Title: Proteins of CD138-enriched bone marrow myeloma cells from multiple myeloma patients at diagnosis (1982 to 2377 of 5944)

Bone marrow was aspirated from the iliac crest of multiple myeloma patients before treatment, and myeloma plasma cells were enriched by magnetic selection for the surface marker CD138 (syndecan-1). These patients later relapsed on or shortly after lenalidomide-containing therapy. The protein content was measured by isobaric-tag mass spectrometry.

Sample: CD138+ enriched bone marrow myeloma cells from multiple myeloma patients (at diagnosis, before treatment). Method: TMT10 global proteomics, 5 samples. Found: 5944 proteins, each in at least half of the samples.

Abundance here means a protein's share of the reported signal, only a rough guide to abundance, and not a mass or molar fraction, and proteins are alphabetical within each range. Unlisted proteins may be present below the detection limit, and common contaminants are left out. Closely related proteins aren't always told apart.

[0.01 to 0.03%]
gene	description
A2M/PZP	Alpha-2-macroglobulin
AAAS	Aladin
AARSD1	Alanyl-tRNA editing protein Aarsd1
ABCD3	ATP-binding cassette sub-family D member 3
ABHD10	Palmitoyl-protein thioesterase ABHD10, mitochondrial
ABRAXAS2	BRISC complex subunit Abraxas 2
ACADSB	Short/branched chain specific acyl-CoA dehydrogenase, mitochondrial
ACOT13	Acyl-coenzyme A thioesterase 13
ACOT9	Acyl-coenzyme A thioesterase 9, mitochondrial
ACP6	Lysophosphatidic acid phosphatase type 6
ACY1	Aminoacylase-1
ADPGK	ADP-dependent glucokinase
ADPRS	ADP-ribosylhydrolase ARH3
ADRM1	Proteasomal ubiquitin receptor ADRM1
AFTPH	Aftiphilin
AGO2	Protein argonaute-2
AIF1	Allograft inflammatory factor 1
AKAP17A	A-kinase anchor protein 17A
AKAP8	A-kinase anchor protein 8
AKAP8L	A-kinase anchor protein 8-like
ALG5	Dolichyl-phosphate beta-glucosyltransferase
APBB1IP	Amyloid beta A4 precursor protein-binding family B member 1-interacting protein
APOA1	Apolipoprotein A-I
APOBR	Apolipoprotein B receptor
APOD	Apolipoprotein D
ARHGAP30	Rho GTPase-activating protein 30
ARHGEF18	Rho guanine nucleotide exchange factor 18
ARHGEF6	Rho guanine nucleotide exchange factor 6
ARHGEF7	Rho guanine nucleotide exchange factor 7
ARID1B	AT-rich interactive domain-containing protein 1B
ARID2	AT-rich interactive domain-containing protein 2
ASCC1	Activating signal cointegrator 1 complex subunit 1
ASH2L	Set1/Ash2 histone methyltransferase complex subunit ASH2
ATAD1	Outer mitochondrial transmembrane helix translocase
ATG3	Ubiquitin-like-conjugating enzyme ATG3
ATP2B4	Plasma membrane calcium-transporting ATPase 4
ATP5F1EP2/ATP5F1E	ATP synthase subunit epsilon-like protein, mitochondrial
ATP6V1H	V-type proton ATPase subunit H
ATRX	Transcriptional regulator ATRX
AUP1	Lipid droplet-regulating VLDL assembly factor AUP1
BABAM1	BRISC and BRCA1-A complex member 1
BAG6	Large proline-rich protein BAG6
BANF1	Barrier-to-autointegration factor
BCKDHB	2-oxoisovalerate dehydrogenase subunit beta, mitochondrial
BDH2	Dehydrogenase/reductase SDR family member 6
BHLHA15	Class A basic helix-loop-helix protein 15
BICD2	Protein bicaudal D homolog 2
BIRC6	Dual E2 ubiquitin-conjugating enzyme/E3 ubiquitin-protein ligase BIRC6
BMS1	Ribosome biogenesis protein BMS1 homolog
BNIP1	Vesicle transport protein SEC20
BPGM	Bisphosphoglycerate mutase
BPNT2	Golgi-resident adenosine 3',5'-bisphosphate 3'-phosphatase
BPTF	Nucleosome-remodeling factor subunit BPTF
C2CD5	C2 domain-containing protein 5
CARM1	Histone-arginine methyltransferase CARM1
CASP6	Caspase-6
CBX5	Chromobox protein homolog 5
CCDC50	Coiled-coil domain-containing protein 50
CCDC86	Coiled-coil domain-containing protein 86
CD163	Scavenger receptor cysteine-rich type 1 protein M130
CENPC	Centromere protein C
CIRBP	Cold-inducible RNA-binding protein
CLASP1	CLIP-associating protein 1
CLCC1	Chloride channel CLIC-like protein 1
CLIC2	Chloride intracellular channel protein 2
CMPK1	UMP-CMP kinase
CNPY3	Protein canopy homolog 3
COASY	Bifunctional coenzyme A synthase
COLGALT1	Procollagen galactosyltransferase 1
COPS5	COP9 signalosome complex subunit 5
COQ9	Ubiquinone biosynthesis protein COQ9, mitochondrial
CPSF2	Cleavage and polyadenylation specificity factor subunit 2
CPSF3	Cleavage and polyadenylation specificity factor subunit 3
CPSF6	Cleavage and polyadenylation specificity factor subunit 6
CPSF7	Cleavage and polyadenylation specificity factor subunit 7
CRYZ	Quinone oxidoreductase
CTDP1	RNA polymerase II subunit A C-terminal domain phosphatase
CTNNBL1	Beta-catenin-like protein 1
CUL4A	Cullin-4A
CUX1	Homeobox protein cut-like 1
CWF19L1	CWF19-like protein 1
CYP51A1	Lanosterol 14-alpha demethylase
CYRIB	CYFIP-related Rac1 interactor B
DAP3	Small ribosomal subunit protein mS29
DCAF1	DDB1- and CUL4-associated factor 1
DCK	Deoxycytidine kinase
DCUN1D2	DCN1-like protein 2
DDI2	Protein DDI1 homolog 2
DDX50	ATP-dependent RNA helicase DDX50
DGKA	Diacylglycerol kinase alpha
DHRS1	Dehydrogenase/reductase SDR family member 1
DHX16	Pre-mRNA-splicing factor ATP-dependent RNA helicase DHX16
DHX29	ATP-dependent RNA helicase DHX29
DHX38	Pre-mRNA-splicing factor ATP-dependent RNA helicase PRP16
DIP2B/DIP2A/DIP2C	Disco-interacting protein 2 homolog B
DNAAF10	Dynein axonemal assembly factor 10
DNAJC9	DnaJ homolog subfamily C member 9
DNPEP	Aspartyl aminopeptidase
DOCK11	Dedicator of cytokinesis protein 11
DPP9	Dipeptidyl peptidase 9
DPY30	Protein dpy-30 homolog
DYSF	Dysferlin
EEFSEC	Selenocysteine-specific elongation factor
EFL1	Elongation factor-like GTPase 1
EHHADH	Peroxisomal bifunctional enzyme
EIF2AK2	Interferon-induced, double-stranded RNA-activated protein kinase
EIF2B2	Translation initiation factor eIF2B subunit beta
EIF2B3	Translation initiation factor eIF2B subunit gamma
EIF2B4	Translation initiation factor eIF2B subunit delta
EIF3D	Eukaryotic translation initiation factor 3 subunit D
EMC2	ER membrane protein complex subunit 2
EPHX1	Epoxide hydrolase 1
ERGIC1	Endoplasmic reticulum-Golgi intermediate compartment protein 1
EXOC3	Exocyst complex component 3
EXOSC6	Exosome complex component MTR3
FAHD1	Oxaloacetate tautomerase FAHD1, mitochondrial
FAM98B	Protein FAM98B
FARS2	Phenylalanine--tRNA ligase, mitochondrial
FCN1	Ficolin-1
FGR	Tyrosine-protein kinase Fgr
FIBP	Acidic fibroblast growth factor intracellular-binding protein
FN3KRP	Ketosamine-3-kinase
FNBP4	Formin-binding protein 4
FSCN1	Fascin
FUCA1	Tissue alpha-L-fucosidase
FUT8	Alpha-(1,6)-fucosyltransferase
FYCO1	FYVE and coiled-coil domain-containing protein 1
GABPA	GA-binding protein alpha chain
GAPVD1	GTPase-activating protein and VPS9 domain-containing protein 1
GATAD2A	Transcriptional repressor p66-alpha
GBP2	Guanylate-binding protein 2
GGCT	Gamma-glutamylcyclotransferase
GGPS1	Geranylgeranyl pyrophosphate synthase
GHDC	GH3 domain-containing protein
GLDC	Glycine dehydrogenase (decarboxylating), mitochondrial
GLRX3	Glutaredoxin-3
GP1BA	Platelet glycoprotein Ib alpha chain
GPKOW	G-patch domain and KOW motifs-containing protein
GRK6/GRK4	G protein-coupled receptor kinase 6
GSTZ1	Maleylacetoacetate isomerase
GTF2B	Transcription initiation factor IIB
GTF3C1	General transcription factor 3C polypeptide 1
GTF3C4	General transcription factor 3C polypeptide 4
GTPBP3	5-taurinomethyluridine-[tRNA] synthase subunit GTPB3, mitochondrial
GTPBP6	Putative GTP-binding protein 6
GYS1/GYS2	Glycogen [starch] synthase, muscle
HARS2	Histidine--tRNA ligase, mitochondrial
HBM	Hemoglobin subunit mu
HDHD5	Haloacid dehalogenase-like hydrolase domain-containing 5
HMGB3	High mobility group protein B3
HMOX2/GOLGA8R	Heme oxygenase 2
HNRNPAB	Heterogeneous nuclear ribonucleoprotein A/B
HNRNPDL	Heterogeneous nuclear ribonucleoprotein D-like
HPRT1/PRTFDC1	Hypoxanthine-guanine phosphoribosyltransferase
HTATIP2	Protein HTATIP2
HYI	Putative hydroxypyruvate isomerase
IDH3G	Isocitrate dehydrogenase [NAD] subunit gamma, mitochondrial
IGF2BP3/IGF2BP1	Insulin-like growth factor 2 mRNA-binding protein 3
IKZF1	DNA-binding protein Ikaros
IRF2BP1	Interferon regulatory factor 2-binding protein 1
ISG15	Ubiquitin-like protein ISG15
ITSN2	Intersectin-2
IWS1	Protein IWS1 homolog
KDM1A	Lysine-specific histone demethylase 1A
KIAA0513	Uncharacterized protein KIAA0513
KPNA1	Importin subunit alpha-5
KPNA4	Importin subunit alpha-3
KPNA6	Importin subunit alpha-7
KRI1	Protein KRI1 homolog
LAMP1	Lysosome-associated membrane glycoprotein 1
LCN2	Neutrophil gelatinase-associated lipocalin
LEMD3	Inner nuclear membrane protein Man1
LIG1	DNA ligase 1
LMF2	Lipase maturation factor 2
LRRFIP2	Leucine-rich repeat flightless-interacting protein 2
LSS	Lanosterol synthase
LUC7L3	Luc7-like protein 3
LYAR	Cell growth-regulating nucleolar protein
MAN1A1	Mannosyl-oligosaccharide 1,2-alpha-mannosidase IA
MAP1S	Microtubule-associated protein 1S
MAP2K6	Dual specificity mitogen-activated protein kinase kinase 6
MAPK1	Mitogen-activated protein kinase 1
MAPK13	Mitogen-activated protein kinase 13
MAPK3	Mitogen-activated protein kinase 3
MARK2	Serine/threonine-protein kinase MARK2
MCAT	Malonyl-CoA-acyl carrier protein transacylase, mitochondrial
MCEE	Methylmalonyl-CoA epimerase, mitochondrial
MCTS1	Malignant T-cell-amplified sequence 1
MCU	Calcium uniporter protein, mitochondrial
METTL14	N(6)-adenosine-methyltransferase non-catalytic subunit METTL14
MFAP1	Microfibrillar-associated protein 1
Mgu	Uroporphyrinogen-III synthase
MLKL	Mixed lineage kinase domain-like protein
MMP8	Neutrophil collagenase
MMS19	MMS19 nucleotide excision repair protein homolog
MPG	DNA-3-methyladenine glycosylase
MPP1	55 kDa erythrocyte membrane protein
MRPL17	Large ribosomal subunit protein bL17m
MRPL43	Large ribosomal subunit protein mL43
MRPL45	Large ribosomal subunit protein mL45
MRPL46	Large ribosomal subunit protein mL46
MRPL47	Large ribosomal subunit protein uL29m
MRPL48	Large ribosomal subunit protein mL48
MRPL53	Large ribosomal subunit protein mL53
MRPS2	Small ribosomal subunit protein uS2m
MRPS25	Small ribosomal subunit protein mS25
MRPS9	Small ribosomal subunit protein uS9m
MVD	Diphosphomevalonate decarboxylase
NADK2	NAD kinase 2, mitochondrial
NAGA	Alpha-N-acetylgalactosaminidase
NBN	Nibrin
NCAPD2	Condensin complex subunit 1
NCBP3	Nuclear cap-binding protein subunit 3
NCF1/NCF1B/NCF1C	Neutrophil cytosol factor 1
NDUFB3	NADH dehydrogenase [ubiquinone] 1 beta subcomplex subunit 3
NDUFB4	NADH dehydrogenase [ubiquinone] 1 beta subcomplex subunit 4
NDUFB7	NADH dehydrogenase [ubiquinone] 1 beta subcomplex subunit 7
NDUFS3	NADH dehydrogenase [ubiquinone] iron-sulfur protein 3, mitochondrial
NDUFS4	NADH dehydrogenase [ubiquinone] iron-sulfur protein 4, mitochondrial
NDUFS8	NADH dehydrogenase [ubiquinone] iron-sulfur protein 8, mitochondrial
NIPSNAP1	Protein NipSnap homolog 1
NKRF	NF-kappa-B-repressing factor
NKTR	NK-tumor recognition protein
NLN	Neurolysin, mitochondrial
NME3	Nucleoside diphosphate kinase 3
NMI	N-myc-interactor
NOL11	Nucleolar protein 11
NOL8	Nucleolar protein 8
NOP10	H/ACA ribonucleoprotein complex subunit 3
NSDHL	Sterol-4-alpha-carboxylate 3-dehydrogenase, decarboxylating
NSRP1	Nuclear speckle splicing regulatory protein 1
NUBPL	Iron-sulfur cluster transfer protein NUBPL
NUCKS1	Nuclear ubiquitous casein and cyclin-dependent kinase substrate 1
NVL	Nuclear valosin-containing protein-like
NXF1	Nuclear RNA export factor 1
OARD1	ADP-ribose glycohydrolase OARD1
OGFR	Opioid growth factor receptor
OSGEP	tRNA N6-adenosine threonylcarbamoyltransferase
PABPN1/BCL2L2	Polyadenylate-binding protein 2
PAFAH1B3	Platelet-activating factor acetylhydrolase IB subunit alpha1
PAIP1	Polyadenylate-binding protein-interacting protein 1
PCF11	Pre-mRNA cleavage complex 2 protein Pcf11
PCYT1A	Choline-phosphate cytidylyltransferase A
PCYT2	Ethanolamine-phosphate cytidylyltransferase
PDE12	2',5'-phosphodiesterase 12
PF4	Platelet factor 4
PFDN1	Prefoldin subunit 1
PFDN5	Prefoldin subunit 5
PHPT1	14 kDa phosphohistidine phosphatase
PICALM	Phosphatidylinositol-binding clathrin assembly protein
PIK3AP1	Phosphoinositide 3-kinase adapter protein 1
PITPNA	Phosphatidylinositol transfer protein alpha isoform
PKLR	Pyruvate kinase PKLR
PLA2G4A	Cytosolic phospholipase A2
PLBD2	Putative phospholipase B-like 2
PLEKHO2	Pleckstrin homology domain-containing family O member 2
PLXNB2	Plexin-B2
PMF1	Polyamine-modulated factor 1
POGLUT1	Protein O-glucosyltransferase 1
POLD1	DNA polymerase delta catalytic subunit
POLDIP3	Polymerase delta-interacting protein 3
POLR1B	DNA-directed RNA polymerase I subunit RPA2
PPIF	Peptidyl-prolyl cis-trans isomerase F, mitochondrial
PPIG	Peptidyl-prolyl cis-trans isomerase G
PPIH	Peptidyl-prolyl cis-trans isomerase H
PPP1R9B	Neurabin-2
PPP6R3	Serine/threonine-protein phosphatase 6 regulatory subunit 3
PRG2	Bone marrow proteoglycan
PRKCH/PRKCE	Protein kinase C eta type
PRPS2	Ribose-phosphate pyrophosphokinase 2
PRTN3	Myeloblastin
PSMB10	Proteasome subunit beta type-10
PSMB3	Proteasome subunit beta type-3
PSMB6	Proteasome subunit beta type-6
PSMD7	26S proteasome non-ATPase regulatory subunit 7
PSTPIP2	Proline-serine-threonine phosphatase-interacting protein 2
PTER	N-acetyltaurine hydrolase
PTGR2	Prostaglandin reductase 2
PTGR3	Prostaglandin reductase 3
PTPA	Serine/threonine-protein phosphatase 2A activator
PTPN12	Tyrosine-protein phosphatase non-receptor type 12
PTPN7	Tyrosine-protein phosphatase non-receptor type 7
PTPRJ	Receptor-type tyrosine-protein phosphatase eta
PUM1	Pumilio homolog 1
PYCR3	Pyrroline-5-carboxylate reductase 3
PYM1	Partner of Y14 and mago
QPCTL	Glutaminyl-peptide cyclotransferase-like protein
QPRT	Nicotinate-nucleotide pyrophosphorylase [carboxylating]
QRSL1	Glutamyl-tRNA(Gln) amidotransferase subunit A, mitochondrial
RAB1B/RAB1C/RAB15	Ras-related protein Rab-1B
RAB27A	Ras-related protein Rab-27A
RAB5C	Ras-related protein Rab-5C
RAB8B	Ras-related protein Rab-8B
RABEP1	Rab GTPase-binding effector protein 1
RABGAP1	Rab GTPase-activating protein 1
RAC1/RAC3	Ras-related C3 botulinum toxin substrate 1
RAF1	RAF proto-oncogene serine/threonine-protein kinase
RARS2	Probable arginine--tRNA ligase, mitochondrial
RASSF2	Ras association domain-containing protein 2
RBBP4	Histone-binding protein RBBP4
RBBP6	E3 ubiquitin-protein ligase RBBP6
RBM12B	RNA-binding protein 12B
RBM22	Pre-mRNA-splicing factor RBM22
RCC1	Regulator of chromosome condensation
RELCH	RAB11-binding protein RELCH
REPS1	RalBP1-associated Eps domain-containing protein 1
RIF1	Telomere-associated protein RIF1
RIGI	Antiviral innate immune response receptor RIG-I
RIPK1	Receptor-interacting serine/threonine-protein kinase 1
RNF113A/RNF113B	E3 ubiquitin-protein ligase RNF113A
RNGTT	mRNA-capping enzyme
RPL29	Large ribosomal subunit protein eL29
RPP30	Ribonuclease P protein subunit p30
RPS6KB2	Ribosomal protein S6 kinase beta-2
RTN1	Reticulon-1
RUSF1	RUS family member 1
SAMM50	Sorting and assembly machinery component 50 homolog
SARS2	Serine--tRNA ligase, mitochondrial
SCPEP1	Retinoid-inducible serine carboxypeptidase
SCRN2	Secernin-2
SDE2	Splicing regulator SDE2
SDR39U1	Epimerase family protein SDR39U1
SEL1L	Protein sel-1 homolog 1
SEPTIN1	Septin-1
SERPINB1	Leukocyte elastase inhibitor
SERPINB6	Serpin B6
SESN1	Sestrin-1
SETX	Probable helicase senataxin
SF3B6	Splicing factor 3B subunit 6
SH3BP1	SH3 domain-binding protein 1
SHMT1	Serine hydroxymethyltransferase, cytosolic
SLC25A22	Mitochondrial glutamate carrier 1
SLMAP	Sarcolemmal membrane-associated protein
SMARCE1	SWI/SNF-related matrix-associated actin-dependent regulator of chromatin subfamily E member 1
SMS	Spermine synthase
SNRNP40	U5 small nuclear ribonucleoprotein 40 kDa protein
SNW1	SNW domain-containing protein 1
SNX18	Sorting nexin-18
SNX27	Sorting nexin-27
SNX3	Sorting nexin-3
SPATA20	Spermatogenesis-associated protein 20
SPEN	Msx2-interacting protein
SRP19	Signal recognition particle 19 kDa protein
SRSF9	Serine/arginine-rich splicing factor 9
STAMBP	STAM-binding protein
STUB1	E3 ubiquitin-protein ligase CHIP
SULT1A1/SULT1A2	Sulfotransferase 1A1
SUMO1	Small ubiquitin-related modifier 1
SYAP1	Synapse-associated protein 1
SYTL4	Synaptotagmin-like protein 4
TACC1	Transforming acidic coiled-coil-containing protein 1
TASOR	Protein TASOR
TBC1D17	TBC1 domain family member 17
TBC1D5	TBC1 domain family member 5
TFB2M	Dimethyladenosine transferase 2, mitochondrial
TFIP11	Tuftelin-interacting protein 11
THOC3	THO complex subunit 3
TLE3	Transducin-like enhancer protein 3
TOX4/TOX/TOX3	TOX high mobility group box family member 4
TPP1	Tripeptidyl-peptidase 1
TRIM21	E3 ubiquitin-protein ligase TRIM21
TRIM33	E3 ubiquitin-protein ligase TRIM33
TRIM65	E3 ubiquitin-protein ligase TRIM65
TRIR	Telomerase RNA component interacting RNase
TRRAP	Transformation/transcription domain-associated protein
TSPO	Translocator protein
TSR1	Pre-rRNA-processing protein TSR1 homolog
TTC38	Tetratricopeptide repeat protein 38
TUBB/TUBB8B	Tubulin beta chain
TWF2	Twinfilin-2
TXNDC12	Thioredoxin domain-containing protein 12
UBA3	NEDD8-activating enzyme E1 catalytic subunit
UBE2G1	Ubiquitin-conjugating enzyme E2 G1
UBE2I	SUMO-conjugating enzyme UBC9
UBE2J1	Ubiquitin-conjugating enzyme E2 J1
UBE2V2	Ubiquitin-conjugating enzyme E2 variant 2
UBE2Z	Ubiquitin-conjugating enzyme E2 Z
UBE4B	Ubiquitin conjugation factor E4 B
UBR5	E3 ubiquitin-protein ligase UBR5
UFC1	Ubiquitin-fold modifier-conjugating enzyme 1
UPF2	Regulator of nonsense transcripts 2
USP8	Ubiquitin carboxyl-terminal hydrolase 8
UTP14A/UTP14C	U3 small nucleolar RNA-associated protein 14 homolog A
UTP15	U3 small nucleolar RNA-associated protein 15 homolog
UTP6	U3 small nucleolar RNA-associated protein 6 homolog
VCPIP1	Deubiquitinating protein VCPIP1
VPS18	Vacuolar protein sorting-associated protein 18 homolog
VPS4A	Vacuolar protein sorting-associated protein 4A
VTN	Vitronectin
WARS2	Tryptophan--tRNA ligase, mitochondrial
WASF2	Actin-binding protein WASF2
WASHC2A	WASH complex subunit 2A
WDR75	WD repeat-containing protein 75
YY1/ZFP42	Transcriptional repressor protein YY1
ZC3H4	Zinc finger CCCH domain-containing protein 4
ZMPSTE24	CAAX prenyl protease 1 homolog